Title: Isochorismatase domain containing 1 (ISOC1), Chlorocebus sabaeus

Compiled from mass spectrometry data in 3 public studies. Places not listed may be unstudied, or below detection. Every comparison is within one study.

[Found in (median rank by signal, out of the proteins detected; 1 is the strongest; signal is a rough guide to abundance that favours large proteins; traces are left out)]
• COS-7 cells  no. 1800 of 7900 (1 study)
• Vero E6 cells (Chlorocebus sabaeus with Severe acute respiratory syndrome coronavirus 2)  no. 3000 of 5300 (2 studies, 2500 to 3500)
• Vero E6 cells  no. 3600 of 6100 (1 study)